**SM with a 22:3 acyl chain**

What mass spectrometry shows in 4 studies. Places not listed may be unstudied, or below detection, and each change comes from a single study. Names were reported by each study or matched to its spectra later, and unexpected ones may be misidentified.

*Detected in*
blood serum (Homo sapiens)  1 study
liver (Mus musculus)  1 study
blood plasma (Rattus norvegicus)  1 study
blood serum (Rattus norvegicus)  1 study

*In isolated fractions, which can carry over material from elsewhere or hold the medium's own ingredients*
endometrial mesenchymal stem cells, culture medium (Homo sapiens)  1 study